TMOD3 Tropomodulin 3 in Sus scrofa [A0A287A5S6]

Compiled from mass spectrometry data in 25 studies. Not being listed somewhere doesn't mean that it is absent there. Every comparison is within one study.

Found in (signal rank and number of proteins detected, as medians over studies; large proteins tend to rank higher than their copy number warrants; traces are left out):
- glomerulus [no. 170 of 1400 (1 study)]
- endometrium [no. 380 of 5100 (1 study)]
- airway leukocytes [no. 330 of 2400 (1 study)]
- peripheral blood mononuclear cells [no. 380 of 2800 (1 study)]
- anterior pituitary cells [no. 680 of 6400 (1 study)]
- pancreatic ductal organoids [no. 790 of 8300 (1 study)]
- lung [no. 640 of 4600 (1 study)]
- lung lower lobe [no. 550 of 3200 (1 study)]
- proximal colon [no. 590 of 3500 (1 study)]
- lung upper lobe [no. 540 of 2900 (1 study)]
- lung [no. 680 of 4200 (2 studies, 450 to 910)]
- ileum [no. 710 of 3300 (1 study)]
- cecum [no. 860 of 3500 (1 study)]
- right atrium [no. 1200 of 5200 (1 study)]
- jejunum [no. 970 of 3500 (1 study)]
- IPEC-J2 cells (Sus scrofa with Salmonella enterica) [no. 770 of 2100 (1 study)]
- stomach pylorus [no. 940 of 3000 (1 study)]
- distal colon [no. 990 of 3200 (1 study)]
- right ventricle [no. 1300 of 5000 (1 study)]
- fermented sausage (Sus scrofa with Lactococcus lactis) [no. 840 of 1900 (1 study)]
- pancreas [no. 1600 of 6500 (2 studies, 1500 to 1600)]
- liver [no. 1300 of 3700 (2 studies)]
- duodenum [no. 1300 of 3500 (1 study)]
- left atrium [no. 1600 of 5200 (1 study)]
- IPEC-J2 cells [no. 1000 of 2000 (1 study)]
- granulosa cells [no. 1600 of 4300 (1 study)]
- left ventricle [no. 1800 of 5000 (1 study)]
- longissimus dorsi muscle [no. 1900 of 5100 (1 study)]
- kidney [no. 1600 of 3300 (1 study)]
- breast [no. 1400 of 2200 (1 study)]
- cerebral cortex [no. 2600 of 4600 (1 study)]
- pituitary gland [no. 3700 of 6400 (1 study)]

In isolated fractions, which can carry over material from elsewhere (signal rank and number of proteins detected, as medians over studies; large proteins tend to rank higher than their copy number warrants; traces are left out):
- liver, microsomes [no. 420 of 1800 (1 study)]

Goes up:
- Duchenne muscular dystrophy model (DMD exon 52 deletion) vs wild type — skeletal muscle (tibialis cranialis) of 3.5-month-old pigs — 1.5x (n=3)

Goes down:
- 6 months vs 0 months old, large-body Lijiang pigs — longissimus dorsi muscle of large-body Lijiang pigs — 1.7x (n=3)
- 6 months vs 0 months old, small-body Lijiang pigs — longissimus dorsi muscle of small-body Lijiang pigs — 1.8x (n=3)